Endoplasmic reticulum resident protein 44 (erp44), Xenopus tropicalis

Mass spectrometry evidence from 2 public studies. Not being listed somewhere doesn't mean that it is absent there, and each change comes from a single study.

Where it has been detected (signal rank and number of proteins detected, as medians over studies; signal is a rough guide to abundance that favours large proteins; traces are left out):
• back skin — #550 of 2100 (1 study)
• toe tip — #630 of 2300 (1 study)
• toe tip with claw — #710 of 2100 (1 study)
• embryo — #1300 of 1900 (1 study)